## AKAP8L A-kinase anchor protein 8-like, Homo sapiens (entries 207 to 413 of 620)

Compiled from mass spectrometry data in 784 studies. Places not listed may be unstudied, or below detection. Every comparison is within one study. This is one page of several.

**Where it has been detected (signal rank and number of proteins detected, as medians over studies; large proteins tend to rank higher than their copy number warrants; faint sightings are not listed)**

* RS4;11 cells  no. 2500 of 5800 (1 study)
* MCF7 and T47D cells  no. 2800 of 7400 (1 study)
* NBL-S cells  no. 2000 of 3900 (1 study)
* ARPE-19 cells  no. 2700 of 6600 (2 studies, 2300 to 3000)
* A431/CCKBR cells  no. 1900 of 3500 (1 study)
* U937 cells  no. 2400 of 5400 (6 studies, 1600 to 2600)
* RD cells  no. 2900 of 7700 (2 studies, 2100 to 3700)
* KG-1 cells  no. 2500 of 6000 (1 study)
* PANC-1 cells  no. 2800 of 7200 (4 studies, 1800 to 3400)
* NCI-H838 cells  no. 1800 of 3100 (1 study)
* MV4-11 cells  no. 2600 of 6300 (6 studies, 800 to 4000)
* A-498 cells  no. 2800 of 7400 (1 study)
* OCI-AML3 cells  no. 2200 of 4300 (3 studies, 1400 to 3200)
* BT-474 cells  no. 2500 of 5800 (4 studies, 1300 to 3700)
* cancer cell lines  no. 2700 of 6900 (2 studies, 2500 to 3000)
* HGEK-16 gingival keratinocytes (Homo sapiens with Aggregatibacter actinomycetemcomitans)  no. 1900 of 3300 (1 study)
* iPSC-derived endothelial cells  no. 2700 of 6700 (1 study)
* EOL-1 cells  no. 2500 of 5900 (1 study)
* KARPAS-45 cells  no. 1900 of 3400 (1 study)
* MO3.13 cells  no. 1900 of 3200 (1 study)
* NCI-H1975 cells  no. 2500 of 5500 (2 studies, 2000 to 2900)
* pancreas  no. 2600 of 6200 (1 study)
* proximal tubular epithelial cells  no. 2700 of 6400 (1 study)
* neural stem cells  no. 3100 of 8400 (2 studies, 2700 to 3400)
* DKFZ-BT66 cells  no. 2500 of 5700 (1 study)
* NB1 cells  no. 3000 of 8300 (2 studies, 1400 to 4700)
* SW480 cells  no. 2800 of 6900 (7 studies, 1600 to 3600)
* brain organoids (Homo sapiens with Oropouche virus)  no. 2400 of 5200 (1 study)
* patient-derived glioblastoma cells  no. 2100 of 4100 (1 study)
* SNU-C5 cells (Homo sapiens with Escherichia coli)  no. 3200 of 9100 (1 study)
* MFM223 and MDA-MB-231 cells  no. 2800 of 6900 (1 study)
* HT-29 cells  no. 2900 of 7500 (5 studies, 1900 to 4400)
* pericytes (Homo sapiens with Human immunodeficiency virus 1 with Severe acute respiratory syndrome coronavirus 2)  no. 2700 of 6500 (1 study)
* DLD-1 cells  no. 2200 of 4200 (8 studies, middle half 2000 to 2500)
* MM6 cells  no. 2600 of 5900 (1 study)
* 92-1 cells  no. 1800 of 2900 (1 study)
* SK-N-BE(2) cells  no. 2700 of 6600 (2 studies, 2200 to 3300)
* HCT-15 cells  no. 2600 of 5900 (2 studies, 1500 to 3700)
* HepAD38 cells  no. 2300 of 4400 (1 study)
* NB4 cells  no. 2400 of 4900 (2 studies, 1800 to 3000)
* endothelial colony forming cells  no. 3100 of 8300 (1 study)
* iPSC-derived podocytes  no. 2000 of 3400 (1 study)
* BE(2)-C cells  no. 2500 of 5400 (2 studies, 2400 to 2700)
* DAOY cells  no. 2900 of 7000 (1 study)
* H460 cells  no. 2800 of 6500 (1 study)
* MEG-01 cells  no. 2900 of 7300 (2 studies, 2600 to 3300)
* A375R cells  no. 2600 of 5600 (1 study)
* anterior lens capsule  no. 2500 of 5500 (1 study)
* RH36 cells  no. 2200 of 4300 (1 study)
* iPSC-derived cardiomyocyte differentiation culture  no. 2300 of 4400 (1 study)
* SK-BR-3 cells  no. 2600 of 5700 (2 studies, 2500 to 2700)
* SNU-C5 cells  no. 3100 of 8000 (1 study)
* stem cell-derived cerebral organoids  no. 2600 of 5600 (1 study)
* MCF10A cells  no. 2900 of 7200 (5 studies, 1700 to 3800)
* NCI-H1568 cells  no. 2900 of 7200 (1 study)
* brainstem organoids  no. 1900 of 3000 (1 study)
* A549 cells  no. 2900 of 6700 (20 studies, middle half 2400 to 3100)
* medulloblastoma tumor  no. 3200 of 8300 (1 study)
* peripheral blood AML blasts  no. 2600 of 5500 (1 study)
* Ramos cells  no. 2600 of 5500 (4 studies, 1800 to 3200)
* OVSAHO cells  no. 2500 of 5000 (1 study)
* dermal microvascular endothelial cells  no. 2900 of 6700 (2 studies, 2600 to 3200)
* mesangial cells  no. 2900 of 6800 (1 study)
* iPSC-derived neurons  no. 2900 of 6800 (6 studies, 1400 to 3800)
* RPMI-8226 cells  no. 2800 of 6200 (2 studies, 2300 to 3300)
* A549-ACE2 cells (Homo sapiens with Severe acute respiratory syndrome coronavirus 2)  no. 2700 of 5700 (3 studies, 2000 to 4000)
* ME-1 cells  no. 2700 of 5800 (1 study)
* OVCAR-8 cells  no. 2800 of 6300 (2 studies, 2500 to 3200)
* BJ-5ta cells  no. 2800 of 6400 (1 study)
* LUHMES cells  no. 2400 of 4700 (2 studies, 1500 to 3400)
* H1299 cells  no. 2700 of 5900 (2 studies, 2500 to 3000)
* SaOS-2 cells  no. 2600 of 5400 (2 studies, 2400 to 2800)
* HaCaT cells (Homo sapiens with Human alphaherpesvirus 1)  no. 2700 of 5800 (1 study)
* A549-ACE2 cells  no. 2700 of 5700 (3 studies, 2000 to 3600)
* HGEK-16 gingival keratinocytes (Homo sapiens with Aggregatibacter aphrophilus)  no. 2100 of 3300 (1 study)
* HFFF2 cells  no. 2900 of 6700 (1 study)
* BeWo b30 cells  no. 2300 of 4000 (1 study)
* Mono-Mac-6 cells  no. 2800 of 6000 (1 study)
* VCaP cells  no. 2900 of 6300 (2 studies, 2300 to 3400)
* glioma stem cells  no. 3000 of 7000 (3 studies, 2100 to 3100)
* 22Rv1 cells  no. 2600 of 5200 (7 studies, 1400 to 3100)
* CD4+CCR6+ T cells  no. 2500 of 5000 (1 study)
* A2780 cells  no. 3100 of 7300 (3 studies, 2800 to 3800)
* SH-SY5Y cells  no. 3100 of 7500 (12 studies, middle half 2700 to 3900)
* U-87 MG cells  no. 3200 of 7900 (2 studies)
* mesenchymal stem cells  no. 3100 of 7200 (2 studies, 2300 to 3900)
* intestinal epithelial cell monolayers  no. 2700 of 5500 (1 study)
* pluripotent stem cell-derived neurons  no. 2300 of 4100 (1 study)
* HK-2 cells (Homo sapiens with Severe acute respiratory syndrome coronavirus 2)  no. 2400 of 4300 (1 study)
* SW1990 cells  no. 3100 of 7000 (1 study)
* TT cells  no. 3300 of 8100 (1 study)
* JeKo-1 cells  no. 2700 of 5500 (1 study)
* lung  no. 3600 of 9800 (2 studies, 3300 to 3900)
* LPS141 cells  no. 3000 of 6600 (1 study)
* Ewing sarcoma cells  no. 3100 of 7300 (1 study)
* SK-MEL-2 cells  no. 3000 of 6600 (1 study)
* tumor pericytes  no. 2800 of 5600 (1 study)
* naive T cells  no. 2700 of 5400 (1 study)
* HPAF-II cells  no. 2600 of 4900 (1 study)
* PLB-985 cells  no. 2800 of 5900 (1 study)
* patient-derived tumoroids  no. 3000 of 6600 (1 study)
* cancer-associated fibroblasts  no. 3000 of 6700 (2 studies, 2900 to 3200)
* Calu-3 cells (Homo sapiens with Severe acute respiratory syndrome coronavirus 2)  no. 3200 of 7400 (3 studies, 2800 to 3400)
* Calu-3 cells  no. 3200 of 7400 (2 studies, 3000 to 3400)
* HaCaT cells  no. 3100 of 7100 (4 studies, 2600 to 4300)
* coronary artery endothelial cells  no. 2600 of 4800 (2 studies, 1900 to 3300)
* induced hepatocytes  no. 2900 of 5900 (1 study)
* LS180 cells  no. 3900 of 11000 (1 study)
* iPSC-derived microglia  no. 3100 of 6700 (2 studies, 2700 to 3400)
* pancreatic stellate cells  no. 2400 of 4200 (1 study)
* CD4+ T cells  no. 3300 of 7700 (2 studies, 3200 to 3400)
* memory T cells  no. 2800 of 5500 (1 study)
* HUVEC  no. 3300 of 7500 (4 studies, 2900 to 4600)
* cardiac organoids  no. 2700 of 5000 (2 studies, 2000 to 3300)
* pericytes  no. 3000 of 6500 (1 study)
* cultured cancer cells  no. 3500 of 8300 (1 study)
* organotypic epidermis  no. 3100 of 6700 (1 study)
* lentoid bodies  no. 3500 of 8700 (1 study)
* aortic endothelial cells  no. 3500 of 8600 (1 study)
* iPSC-derived midbrain dopaminergic neurons  no. 3100 of 6800 (2 studies, 2600 to 3600)
* MM.1S cells  no. 2900 of 5900 (7 studies, 2400 to 3700)
* OECM-1 cells  no. 3100 of 6700 (1 study)
* SCaBER cells  no. 2800 of 5400 (1 study)
* UPMM2 cells  no. 2100 of 3000 (1 study)
* OV231 cells  no. 3200 of 7200 (1 study)
* stem cell-derived cardiomyocyte aggregates  no. 2400 of 4000 (1 study)
* DKFZ-BT40 cells  no. 2900 of 5600 (1 study)
* HGEK-16 gingival keratinocytes  no. 2100 of 3100 (1 study)
* ALL-SIL cells  no. 2200 of 3300 (1 study)
* OMM2.5 cells  no. 2200 of 3400 (1 study)
* HMC3 cells  no. 3500 of 8100 (2 studies, 3300 to 3600)
* mammary epithelial and breast cancer cell lines  no. 2500 of 4300 (1 study)
* CD8+ CAR-T cells  no. 3100 of 6400 (1 study)
* LOUCY cells  no. 2300 of 3600 (1 study)
* foreskin fibroblasts  no. 3300 of 7200 (1 study)
* U2OS cells  no. 3200 of 6600 (13 studies, middle half 2800 to 4200)
* mobilized peripheral blood CD34+ cells  no. 3500 of 8300 (1 study)
* SW48 cells  no. 2300 of 3400 (1 study)
* PEER cells  no. 2300 of 3400 (1 study)
* pancreatic islets  no. 3300 of 6900 (1 study)
* CD34+ bone marrow cells  no. 2500 of 4100 (1 study)
* blood outgrowth endothelial cells  no. 3600 of 8300 (1 study)
* Huh7 cells (Homo sapiens with SARS coronavirus)  no. 3200 of 6500 (1 study)
* UM-UC-3 cells  no. 2800 of 5200 (1 study)
* monocytes  no. 2300 of 3400 (1 study)
* HBEC3-KT cells  no. 2700 of 4600 (1 study)
* lung endothelial cells  no. 3600 of 8500 (1 study)
* cardiac endothelial cells  no. 3600 of 8400 (1 study)
* KM12 cells  no. 3200 of 6700 (1 study)
* GP2d cells  no. 3100 of 6200 (1 study)
* kidney endothelial cells  no. 3700 of 8500 (1 study)
* leukemic stem/progenitor cells  no. 3500 of 7800 (1 study)
* MNT-1 cells  no. 3000 of 5800 (2 studies, 2400 to 3600)
* liver endothelial cells  no. 3700 of 8400 (1 study)
* WM239A cells  no. 3400 of 7200 (1 study)
* SeAx cells  no. 2400 of 3500 (1 study)
* lung microvascular endothelial cells  no. 2700 of 4600 (1 study)
* IGROV1 cells  no. 2900 of 5200 (1 study)
* SIG-M5 cells  no. 3100 of 5800 (1 study)
* iPSC-derived cardioids  no. 2700 of 4600 (1 study)
* metastatic pancreatic ductal adenocarcinoma tumor  no. 3400 of 7000 (1 study)
* head and neck squamous cell carcinoma tumor  no. 3900 of 9200 (1 study)
* dermal lymphatic endothelial cells  no. 2800 of 4600 (1 study)
* SKM-1 cells  no. 3200 of 6000 (1 study)
* KGN cells  no. 2600 of 4100 (1 study)
* SK-OV-3 cells  no. 2600 of 3900 (1 study)
* NT2-D1 cells  no. 2900 of 5000 (1 study)
* brain endothelial cells  no. 3800 of 8500 (1 study)
* Caco-2 cells  no. 3000 of 5200 (5 studies, 1400 to 3300)
* peripheral blood leukocytes  no. 2600 of 4100 (1 study)
* AC16 cells (Homo sapiens with Severe acute respiratory syndrome coronavirus 2)  no. 2700 of 4400 (1 study)
* A1847 cells  no. 2700 of 4400 (1 study)
* valve interstitial cells  no. 3600 of 7600 (1 study)
* HPNE cells  no. 2900 of 4900 (1 study)
* Huh7 xenograft tumor (Homo sapiens with Mus musculus)  no. 2700 of 4400 (1 study)
* LM3 cells  no. 3000 of 5300 (1 study)
* hTERT RPE-1 cells  no. 3700 of 7800 (2 studies, 2600 to 4700)
* midbrain organoids  no. 3300 of 6300 (1 study)
* retinal pigment epithelium  no. 3500 of 7100 (1 study)
* OCI-AML5 cells  no. 3200 of 5900 (1 study)
* monocyte-derived macrophages  no. 3300 of 6300 (2 studies, 2800 to 3800)
* AML blasts  no. 3200 of 5800 (2 studies, 2400 to 4100)
* liver spheroids  no. 3300 of 5900 (1 study)
* glioblastoma cells  no. 3900 of 8700 (2 studies, 2300 to 5500)
* EGI-1 cells  no. 3200 of 5800 (1 study)
* MRC-5 cells  no. 2900 of 4700 (2 studies, 2400 to 3400)
* KM12C cells  no. 3500 of 6800 (1 study)
* A549 cells (Homo sapiens with Human adenovirus C serotype 5)  no. 3200 of 5600 (1 study)
* HCC1937 cells  no. 2700 of 4100 (1 study)
* MRC-5 cells (Homo sapiens with Simian adenovirus Y25 with Severe acute respiratory syndrome coronavirus 2)  no. 3300 of 5900 (1 study)
* OCI-AML2 cells  no. 3100 of 5200 (2 studies, 2200 to 4000)
* NCI-H2030 cells  no. 3200 of 5600 (2 studies, 3000 to 3400)
* intermediate monocytes  no. 2700 of 4100 (1 study)
* granulosa cells  no. 3100 of 5200 (2 studies, 2200 to 3900)
* KM12SM cells  no. 3500 of 6700 (1 study)
* MOLM-13 cells  no. 3800 of 7600 (2 studies, 2700 to 4800)
* H441 cells  no. 3800 of 7700 (2 studies, 3500 to 4100)
* ES-2 cells  no. 3000 of 4800 (1 study)
* EA.hy926 cells  no. 3800 of 7900 (2 studies, 3300 to 4300)
* A673 cells  no. 3300 of 5900 (2 studies, 2400 to 4300)
* PNT1A cells  no. 3200 of 5300 (1 study)
* LX-2 cells  no. 3700 of 7300 (2 studies, 3700 to 3800)
* hESC-derived organoids  no. 3700 of 7200 (1 study)
* umbilical vein endothelial cells  no. 3200 of 5500 (4 studies, 1900 to 3800)
* dermal fibroblasts  no. 3300 of 5900 (3 studies, 2800 to 5200)
* choroid plexus organoids  no. 3500 of 6300 (1 study)
* bladder cancer cell lines  no. 3100 of 4900 (1 study)